== GIT1 (GIT ArfGAP 1), Sus scrofa [F1RN87] ==

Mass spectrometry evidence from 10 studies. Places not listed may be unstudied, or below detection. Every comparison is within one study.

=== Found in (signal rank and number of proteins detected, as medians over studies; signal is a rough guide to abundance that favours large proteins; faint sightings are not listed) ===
* caudate nucleus [no. 840 of 5100 (1 study)]
* cerebral cortex [no. 1100 of 4600 (1 study)]
* lung [no. 2300 of 6100 (1 study)]
* pancreatic ductal organoids [no. 2600 of 8300 (1 study)]
* lung [no. 1800 of 2800 (2 studies, 610 to 3000)]
* endometrium [no. 2500 of 5100 (1 study)]
* pancreas [no. 3000 of 6500 (2 studies, 2700 to 3200)]
* right ventricle [no. 2800 of 5000 (1 study)]
* left atrium [no. 3000 of 5200 (1 study)]
* left ventricle [no. 2900 of 5000 (1 study)]
* right atrium [no. 3000 of 5200 (1 study)]
* anterior pituitary cells [no. 4400 of 6400 (1 study)]